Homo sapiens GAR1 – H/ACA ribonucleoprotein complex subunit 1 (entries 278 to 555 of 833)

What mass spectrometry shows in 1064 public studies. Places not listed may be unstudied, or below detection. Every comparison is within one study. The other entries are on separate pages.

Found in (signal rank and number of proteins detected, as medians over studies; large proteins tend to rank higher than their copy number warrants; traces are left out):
  RD cells [#2000 of 7700 (2 studies, 1700 to 2200)]
  CD34+ hematopoietic stem/progenitor cells [#1900 of 7000 (1 study)]
  THP-1 macrophages [#1600 of 5200 (6 studies, 930 to 4100)]
  organotypic epidermis [#1900 of 6700 (1 study)]
  T47D cells [#1600 of 5200 (6 studies, 980 to 2900)]
  skin fibroblasts [#1500 of 4400 (5 studies, 660 to 2200)]
  iPSC-derived macrophages [#1900 of 7200 (2 studies, 1200 to 2700)]
  A431/CCKBR cells [#1400 of 3500 (1 study)]
  ventricular zone [#1200 of 2600 (1 study)]
  U-87 MG cells [#1600 of 5200 (4 studies, 1400 to 2300)]
  breast cell lines [#1100 of 2300 (1 study)]
  Hep3B2.1-7 cells [#1900 of 6600 (1 study)]
  EBC-1 cells [#1600 of 5000 (2 studies, 1600 to 1700)]
  SW1990 cells [#1900 of 7000 (1 study)]
  SW1463 cells [#2100 of 8600 (1 study)]
  SCaBER cells [#1700 of 5400 (1 study)]
  choroid plexus organoids [#1800 of 6300 (1 study)]
  ReN-derived astrocytes [#1100 of 2300 (1 study)]
  cerebral organoids [#1800 of 5700 (8 studies, middle half 1500 to 2000)]
  ECRF24 cells [#1300 of 3300 (1 study)]
  A1847 cells [#1500 of 4400 (1 study)]
  A549 cells (Homo sapiens with Severe acute respiratory syndrome coronavirus 2) [#1500 of 4100 (4 studies, 1400 to 1700)]
  A549 cells (Homo sapiens with Influenza B virus) [#1700 of 5300 (1 study)]
  bone marrow mesenchymal stromal cells [#1600 of 4800 (2 studies, 1300 to 2000)]
  MDA-MB-436 cells [#940 of 1600 (1 study)]
  jejunal mucosa [#1900 of 6400 (1 study)]
  pancreatic neuroendocrine neoplasm [#2000 of 7000 (1 study)]
  HPAF-II cells [#1200 of 2700 (3 studies, 960 to 1600)]
  KG-1a cells [#1800 of 6000 (1 study)]
  SD-1 cells [#1800 of 5700 (1 study)]
  BJ-5ta cells [#1900 of 6400 (1 study)]
  LM3 cells [#1700 of 5300 (1 study)]
  NT2-D1 cells [#1700 of 5000 (1 study)]
  HBEC3-KT cells [#1600 of 4600 (1 study)]
  BT-549 cells [#1800 of 5900 (4 studies, 1100 to 2200)]
  KG-1 cells [#1800 of 6000 (1 study)]
  LN-229 cells [#1300 of 2900 (1 study)]
  neuroblastoma cells [#1200 of 2700 (2 studies, 670 to 1800)]
  ARPE-19 cells [#1900 of 6600 (2 studies, 1500 to 2400)]
  U937 cells [#1800 of 5400 (6 studies, 1400 to 2100)]
  Caki-1 cells [#1400 of 3400 (1 study)]
  stem cell-derived cerebral organoids [#1800 of 5600 (1 study)]
  BT40 cells [#1600 of 4600 (1 study)]
  CD8+ T cells [#1300 of 2800 (2 studies, 1100 to 1500)]
  nasal epithelium ALI culture (Homo sapiens with Severe acute respiratory syndrome coronavirus 2) [#1600 of 4300 (1 study)]
  ML-2 cells [#1900 of 5800 (1 study)]
  pancreatic duct-like organoids [#1800 of 5200 (2 studies, 1300 to 2200)]
  nasal epithelium ALI culture [#1600 of 4300 (1 study)]
  RPE1 cells [#1500 of 3800 (4 studies, 1100 to 1600)]
  astrocytes [#1700 of 4800 (2 studies, 1400 to 1900)]
  iPSC-derived astrocytes (Homo sapiens with JC polyomavirus) [#2100 of 7600 (1 study)]
  CD4+ CAR-T cells [#1800 of 5100 (1 study)]
  cholangiocytes [#2100 of 7500 (1 study)]
  PeTa cells [#1500 of 3700 (1 study)]
  proximal tubular epithelial cells [#2000 of 6400 (1 study)]
  jejunal enterocytes [#1900 of 6200 (1 study)]
  GAMG cells [#2100 of 7000 (2 studies, 1500 to 2600)]
  MDA-MB-231 cells [#1700 of 4700 (31 studies, middle half 1300 to 2100)]
  HepaRG cells [#1200 of 2200 (1 study)]
  786-O cells [#1200 of 2200 (1 study)]
  HEK293A cells [#1700 of 4400 (1 study)]
  A-498 cells [#1800 of 5300 (2 studies, 1400 to 2200)]
  HK-2 cells (Homo sapiens with Severe acute respiratory syndrome coronavirus 2) [#1700 of 4300 (1 study)]
  N/TERT keratinocytes [#1700 of 4700 (1 study)]
  pericytes [#2000 of 6500 (1 study)]
  iPSC-derived neurons [#2100 of 6600 (5 studies, 570 to 2600)]
  RH36 cells [#1700 of 4300 (1 study)]
  Hs 578T cells [#1900 of 5600 (2 studies, 1800 to 2000)]
  synovial fibroblasts [#2000 of 6000 (1 study)]
  iPSC-derived neuronal cells [#2200 of 7600 (1 study)]
  BT-20 cells [#2300 of 8100 (1 study)]
  2102Ep cells [#1400 of 3200 (1 study)]
  telencephalic organoids [#2000 of 5900 (1 study)]
  Calu-3 cells (Homo sapiens with Severe acute respiratory syndrome coronavirus 2) [#2200 of 7400 (4 studies, 1600 to 2400)]
  activated CD4+ T cells [#1500 of 3400 (1 study)]
  transplanted colon organoids [#1800 of 4700 (1 study)]
  bone marrow mesenchymal progenitor cells [#1500 of 3500 (1 study)]
  SK-HEP-1 cells [#1600 of 3600 (1 study)]
  BT12 cells [#1300 of 2400 (1 study)]
  RCC4 cells [#2100 of 6300 (1 study)]
  intermediate monocytes [#1700 of 4100 (1 study)]
  VM-Cub-1 cells [#1300 of 2400 (1 study)]
  urothelial cells [#2300 of 7500 (1 study)]
  enteroids [#2100 of 6300 (1 study)]
  MO3.13 cells [#1300 of 2400 (2 studies, 550 to 2000)]
  urothelial cells (Homo sapiens with BK polyomavirus) [#2300 of 7500 (1 study)]
  PC-3 cells [#2100 of 6400 (9 studies, middle half 1200 to 2400)]
  umbilical cord blood [#1200 of 2200 (1 study)]
  iPS cells [#1600 of 3800 (4 studies, 1400 to 1800)]
  skin [#1700 of 4100 (6 studies, 1400 to 2300)]
  lung tumor [#2100 of 6600 (3 studies, 1400 to 2800)]
  kidney tubular epithelial cells [#2500 of 9200 (1 study)]
  skeletal muscle myotubes [#1600 of 3600 (1 study)]
  hTERT RPE-1 cells [#2200 of 7100 (3 studies, 1800 to 2900)]
  OKF6/TERT1 cells [#1700 of 4100 (1 study)]
  451Lu cells [#1700 of 4000 (1 study)]
  endometrium [#1700 of 4000 (1 study)]
  WaGa cells (Homo sapiens with Merkel cell polyomavirus) [#1700 of 4200 (1 study)]
  OCI-AML5 cells [#2000 of 5900 (1 study)]
  Caki-2 cells [#1500 of 3300 (1 study)]
  colon [#1700 of 4400 (7 studies, 840 to 2500)]
  ACHN cells [#1500 of 3400 (1 study)]
  Panc 10.05 cells [#2000 of 5500 (1 study)]
  SW480 and SW620 cells [#1600 of 3700 (1 study)]
  pancreatic ductal adenocarcinoma xenograft (Homo sapiens with Mus musculus) [#1400 of 2800 (1 study)]
  microglia [#2300 of 7200 (1 study)]
  dentate gyrus [#1900 of 4900 (1 study)]
  breast tumor [#1800 of 4400 (6 studies, 680 to 2000)]
  HEK293T cells (Homo sapiens with Severe acute respiratory syndrome coronavirus 2) [#1900 of 5200 (1 study)]
  AsPC-1 cells [#1700 of 4000 (3 studies, 1600 to 2000)]
  mature monocyte-derived dendritic cells (Homo sapiens with human herpesvirus 1) [#1600 of 3800 (1 study)]
  bladder cancer cell lines [#1900 of 4900 (1 study)]
  blood neutrophils [#1700 of 3900 (8 studies, middle half 1500 to 1900)]
  pluripotent stem cell-derived neurons [#1700 of 4100 (1 study)]
  C-28/I2 cells [#1700 of 3800 (1 study)]
  dermal microvascular endothelial cells [#2200 of 6700 (2 studies, 1500 to 2900)]
  D283 Med cells [#2600 of 9600 (1 study)]
  Ewing sarcoma cells [#2300 of 7300 (1 study)]
  SNU-423 cells [#2200 of 6600 (1 study)]
  fibroblasts (Homo sapiens with human cytomegalovirus) [#2200 of 6600 (1 study)]
  bone marrow leukemic blasts [#1300 of 2200 (1 study)]
  glioblastoma cells [#2200 of 6400 (5 studies, 640 to 3200)]
  SaOS-2 cells [#2000 of 5400 (2 studies, 500 to 3500)]
  mesangial cells [#2300 of 6800 (1 study)]
  neutrophils [#1500 of 2900 (3 studies, 1200 to 1500)]
  colorectal tumor [#2100 of 6100 (3 studies, 1900 to 2600)]
  BPH1 cells [#1100 of 1600 (1 study)]
  RERF-LC-KJ cells [#1600 of 3300 (1 study)]
  high-grade glioma [#1900 of 4600 (1 study)]
  cervical squamous cell carcinoma cells [#2200 of 6300 (1 study)]
  meibomian gland carcinoma cells [#1700 of 3800 (1 study)]
  cancer-associated fibroblasts [#2200 of 6700 (2 studies, 920 to 3600)]
  C1R cells [#1300 of 2200 (1 study)]
  SNU-387 cells [#2200 of 6300 (2 studies, 1400 to 3000)]
  BT-474 cells [#2100 of 5800 (4 studies, 1200 to 3000)]
  LNCaP-abl cells [#1200 of 1900 (1 study)]
  urinary bladder [#1900 of 4600 (1 study)]
  hESC-derived organoids [#2300 of 7200 (1 study)]
  rectal cancer [#1700 of 4000 (1 study)]
  cardiac fibroblasts [#1700 of 3900 (1 study)]
  pheochromocytoma cells [#1700 of 3600 (1 study)]
  breast [#2100 of 5900 (3 studies, 1200 to 2500)]
  MRC-5 cells [#1600 of 3500 (1 study)]
  iPSC-derived endothelial cells [#2300 of 6700 (1 study)]
  HPAC cells [#1400 of 2400 (3 studies, 1300 to 1500)]
  coronary artery endothelial cells [#1700 of 3900 (4 studies, 980 to 2000)]
  2-cell embryo [#2200 of 6100 (1 study)]
  A673 cells [#2200 of 5900 (2 studies, 2100 to 2200)]
  giant cell tumor of bone cells [#2400 of 7000 (1 study)]
  NALM-6 cells [#2500 of 8100 (1 study)]
  iPSC-derived microglia [#2300 of 6700 (2 studies, 1400 to 3300)]
  THP-1 cells (Homo sapiens with Mycobacterium marinum) [#1600 of 3100 (1 study)]
  PNT1A cells [#2100 of 5300 (1 study)]
  HFF-1 cells (Homo sapiens with Human betaherpesvirus 5) [#2000 of 5100 (1 study)]
  CD3+ T cells [#1600 of 3100 (1 study)]
  HFFF2 cells (Homo sapiens with Human betaherpesvirus 5) [#2300 of 6800 (1 study)]
  NLF cells [#1700 of 3600 (1 study)]
  cortical plate [#1400 of 2600 (1 study)]
  AGS cells [#2100 of 5300 (3 studies, 1400 to 2300)]
  Hs 766T cells [#1500 of 2700 (1 study)]
  iPSC-derived myoblasts [#2200 of 5700 (1 study)]
  iPSC-derived astrocytes [#2400 of 6800 (4 studies, 650 to 3800)]
  H226 cells [#1600 of 3100 (1 study)]
  Mono-Mac-6 cells [#2200 of 6000 (1 study)]
  bone marrow plasma cells [#2000 of 4900 (2 studies, 600 to 3500)]
  H1944 cells [#1500 of 2700 (1 study)]
  brain microvascular endothelial cells [#2000 of 4900 (5 studies, 1400 to 2400)]
  pancreatic cancer cell lines [#1700 of 3500 (1 study)]
  mature monocyte-derived dendritic cells (Homo sapiens with human herpesvirus 2) [#1800 of 3800 (1 study)]
  NBL-S cells [#1800 of 3900 (1 study)]
  NCI-H1650 cells [#1700 of 3300 (1 study)]
  lymphoblastoid cells [#1500 of 2700 (1 study)]
  VCaP cells [#2300 of 6300 (2 studies, 2000 to 2600)]
  SF188 cells [#1500 of 2800 (1 study)]
  osteosarcoma cells [#2500 of 7100 (1 study)]
  DKFZ-BT40 cells [#2200 of 5600 (1 study)]
  UMRC-2 cells [#1500 of 2400 (1 study)]
  Caco-2 cells (Homo sapiens with Severe acute respiratory syndrome coronavirus 2) [#2100 of 5100 (4 studies, 1400 to 3300)]
  SW1710 cells [#1500 of 2500 (1 study)]
  conventional CD4+ T cells [#1600 of 3000 (1 study)]
  pancreatic stellate cells [#1900 of 4200 (1 study)]
  NCH82 cells [#1500 of 2600 (1 study)]
  peripheral blood mononuclear cells [#2300 of 6100 (4 studies, 1800 to 3200)]
  BeWo b30 cells [#1900 of 4000 (1 study)]
  MUTZ-3 cells [#1900 of 4200 (1 study)]
  HUVEC [#2400 of 6500 (5 studies, 1200 to 2800)]
  SiHa cells (Homo sapiens with Human papillomavirus type 16) [#1900 of 3900 (1 study)]
  NCI-H292 cells [#2300 of 6000 (1 study)]
  ovarian carcinoma [#2000 of 4400 (1 study)]
  intestinal epithelial cell monolayers [#2200 of 5500 (1 study)]
  HMEC-1 cells [#1700 of 3300 (1 study)]
  KGN cells [#1900 of 4100 (3 studies, 1400 to 2100)]
  HFFF2 cells [#2500 of 6700 (1 study)]
  SK-MEL-28 cells [#2500 of 7000 (2 studies, 1500 to 3600)]
  patient-derived glioblastoma cells [#1900 of 4100 (1 study)]
  thyroid gland [#2000 of 4100 (2 studies, 1900 to 2000)]
  tumor pericytes [#2300 of 5600 (1 study)]
  SK-OV-3 cells [#2000 of 4400 (4 studies, 1600 to 2700)]
  coronary artery smooth muscle cells [#1800 of 3600 (2 studies, 1800 to 1900)]
  monocytes (Homo sapiens with Zika virus) [#1600 of 2800 (1 study)]
  vertebra bone marrow [#2300 of 5400 (1 study)]
  Huh7 cells (Homo sapiens with SARS coronavirus) [#2500 of 6500 (1 study)]
  SUIT-2 cells [#1500 of 2500 (1 study)]
  iPSC-derived midbrain dopaminergic neurons [#2600 of 6800 (2 studies, 1100 to 4000)]
  dermal fibroblasts [#2400 of 5800 (6 studies, 1300 to 3000)]
  DAOY cells [#2400 of 5900 (2 studies, 2000 to 2800)]
  monocyte-derived mature dendritic cells (Homo sapiens with Human alphaherpesvirus 2) [#1900 of 3900 (1 study)]
  intrahepatic cholangiocarcinoma cell lines [#1600 of 2700 (1 study)]
  SK-N-BE(2) cells [#2500 of 6600 (2 studies, 1000 to 4000)]
  monocytes [#1700 of 2800 (1 study)]
  glioblastoma stem cells [#1700 of 2900 (2 studies, 1200 to 2200)]
  bile duct [#2100 of 4600 (1 study)]
  MEL202 R625G-DEG cells [#2800 of 7900 (1 study)]
  brain organoids (Homo sapiens with Oropouche virus) [#2300 of 5200 (1 study)]
  H1688 cells [#1500 of 2200 (1 study)]
  oral squamous cell carcinoma [#2100 of 4600 (1 study)]
  skeletal muscle [#2200 of 4700 (3 studies, 1600 to 2500)]
  A549 cells (Homo sapiens with Human adenovirus C serotype 5) [#2400 of 5600 (1 study)]
  HGEK-16 gingival keratinocytes [#1800 of 3100 (1 study)]
  A549-hACE2 cells (Homo sapiens with Severe acute respiratory syndrome coronavirus 2) [#2600 of 6700 (1 study)]
  HBLAK cells [#1600 of 2400 (1 study)]
  TIG-3 cells [#2600 of 6700 (1 study)]
  mature monocyte-derived dendritic cells [#2000 of 3800 (1 study)]
  RD cells (Homo sapiens with Enterovirus A71) [#1600 of 2600 (1 study)]
  internal thoracic artery endothelial cells [#1800 of 3000 (1 study)]
  circulating osteoprogenitor cells [#1700 of 2900 (1 study)]
  olfactory neuroepithelial cells [#1700 of 2900 (1 study)]
  colon goblet cells [#2600 of 6800 (1 study)]
  HLE-B3 cells [#2200 of 4600 (1 study)]
  Ishikawa cells [#2300 of 5400 (2 studies, 2100 to 2600)]
  OE33 cells [#2400 of 5500 (1 study)]
  LNCaP AI cells [#2600 of 6700 (1 study)]
  H9 embryonic stem cells [#2200 of 4600 (1 study)]
  NCI-H1568 cells [#2700 of 7200 (1 study)]
  pancreatic tumor epithelium [#1800 of 3200 (1 study)]
  CFPAC-1 cells [#1500 of 2300 (1 study)]
  TEX cells [#2700 of 6800 (1 study)]
  MCF7-TR cells [#1800 of 3100 (1 study)]
  myotubes [#2300 of 4800 (1 study)]
  head and neck squamous cell carcinoma tumor [#3100 of 9200 (1 study)]
  mesenchymal stem cells [#2300 of 4800 (4 studies, 1200 to 3700)]
  HFF-1 cells [#2200 of 4700 (4 studies, 1800 to 2500)]
  MD55A3 cells [#2900 of 7700 (1 study)]
  intestinal organoid monolayers (Homo sapiens with microbial community) [#2600 of 6300 (1 study)]
  placental villi [#1900 of 3200 (1 study)]
  monocyte-derived mature dendritic cells (Homo sapiens with Human alphaherpesvirus 1) [#2100 of 3900 (1 study)]
  DKFZ-BT66 cells [#2500 of 5700 (1 study)]
  A549-hACE2 cells [#2700 of 6700 (1 study)]
  HK-2 cells [#2200 of 4600 (2 studies, 1300 to 3200)]
  Patu-T cells [#1700 of 2800 (1 study)]
  regulatory T cells [#1800 of 3100 (1 study)]
  anterior lens capsule [#2500 of 5500 (1 study)]
  MOLT-4 cells [#2500 of 5600 (2 studies, 2000 to 2900)]
  induced neurons [#2700 of 6700 (4 studies, 1600 to 3800)]
  MDA-MB-231-LM2 cells [#2500 of 5600 (1 study)]
  cardiac organoids [#2400 of 5200 (2 studies, 2300 to 2600)]
  gingival fibroblasts (Homo sapiens with Human alphaherpesvirus 1) [#2400 of 5200 (1 study)]
  kidney [#2000 of 3400 (4 studies, 1300 to 3800)]
  KBM-7 cells [#2900 of 7500 (1 study)]
  monocyte-derived macrophages [#2500 of 5700 (5 studies, 1400 to 2800)]
  HPDE cells [#1700 of 2500 (1 study)]
  retinal pigment epithelium [#2900 of 7100 (1 study)]
  OCI-Ly1 cells [#3000 of 7900 (1 study)]
  AC16 cells [#2800 of 6500 (2 studies, 1400 to 4200)]
  placental villi (Homo sapiens with Zika virus) [#1900 of 3200 (1 study)]
  iPSC-derived dopaminergic neurons [#3200 of 8800 (1 study)]
  SKOV3-IP1 cells [#2700 of 6300 (1 study)]
  GP2d cells [#2700 of 6200 (1 study)]
  liver [#2400 of 4900 (13 studies, middle half 2000 to 2700)]
  cardiac microtissue [#2000 of 3300 (1 study)]
  hepatocyte spheroids [#1900 of 3100 (1 study)]
  diffuse intrinsic pontine glioma cells [#1800 of 2600 (1 study)]
  ABC-1 cells [#2000 of 3300 (1 study)]
  HepAD38 cells [#2300 of 4400 (1 study)]
  brown adipocytes [#2000 of 3100 (1 study)]
  thoracic aorta [#2900 of 6800 (1 study)]
  luminal progenitor cells [#2700 of 5800 (1 study)]
  colon mucosa [#2500 of 4900 (1 study)]